Streptomyces coelicolor SCO3951 (Luciferase-like domain-containing protein)

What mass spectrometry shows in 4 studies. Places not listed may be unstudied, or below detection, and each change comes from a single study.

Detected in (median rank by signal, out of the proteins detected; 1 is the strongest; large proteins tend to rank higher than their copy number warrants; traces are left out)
cultured cells | no. 660 of 1900 (4 studies, 410 to 770)

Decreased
strain 2H1A vs wild type — Streptomyces coelicolor colonies grown on SFM agar — 1.7-fold (n=3)
strain 2H1I vs wild type — Streptomyces coelicolor colonies grown on SFM agar — 2.1-fold (n=3)
strain 8H1B vs wild type — Streptomyces coelicolor colonies grown on SFM agar — 2.4-fold (n=3)
strain 9H1A vs wild type — Streptomyces coelicolor colonies grown on SFM agar — 1.6-fold (n=3)
strain 9H1B vs wild type — Streptomyces coelicolor colonies grown on SFM agar — 2.2-fold (n=3)